## Oryza sativa LOC_Os12g35570 (Tryptophan--tRNA ligase, cytoplasmic)

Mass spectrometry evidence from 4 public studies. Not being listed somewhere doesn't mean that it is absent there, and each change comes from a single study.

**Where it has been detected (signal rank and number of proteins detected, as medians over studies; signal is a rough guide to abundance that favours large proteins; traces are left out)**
- shoot: no. 890 of 4300 (1 study)
- leaf: no. 740 of 2900 (3 studies, 650 to 2300)
- shoot (Oryza sativa with Rhizoctonia solani): no. 930 of 4300 (1 study)
- leaf (Oryza sativa with Magnaporthe oryzae): no. 950 of 2300 (1 study)